Title: LPU83_3644 (Inner membrane protein yebE) in Rhizobium favelukesii [W6RDD0]

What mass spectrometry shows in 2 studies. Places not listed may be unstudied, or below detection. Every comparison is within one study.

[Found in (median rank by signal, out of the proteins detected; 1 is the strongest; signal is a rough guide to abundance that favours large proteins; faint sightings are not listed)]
- cultured cells; no. 170 of 3300 (1 study)

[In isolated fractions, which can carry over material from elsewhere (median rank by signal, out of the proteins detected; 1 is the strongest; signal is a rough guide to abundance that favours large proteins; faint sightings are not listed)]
- cultured cells, membranes; no. 130 of 2800 (1 study)
- cultured cells, cytosol; no. 300 of 1800 (1 study)